Title: Os06g0646500 Os06g0646500 protein, Oryza sativa [Q67W57]

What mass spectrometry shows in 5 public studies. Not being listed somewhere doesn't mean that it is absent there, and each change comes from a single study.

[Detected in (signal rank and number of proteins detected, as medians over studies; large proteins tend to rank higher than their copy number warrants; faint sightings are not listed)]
- seedling: #190 of 4200 (1 study)
- cultured cells: #330 of 1900 (1 study)
- shoot (Oryza sativa with Rhizoctonia solani): #640 of 4300 (1 study)
- leaf: #1000 of 8200 (2 studies, 240 to 1800)
- shoot: #750 of 4300 (1 study)

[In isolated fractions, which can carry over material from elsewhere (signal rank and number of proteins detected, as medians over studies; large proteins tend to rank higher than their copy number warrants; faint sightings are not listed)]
- shoot, extracellular vesicles: #610 of 3900 (1 study)
- shoot, extracellular vesicles (Oryza sativa with Rhizoctonia solani): #610 of 3300 (1 study)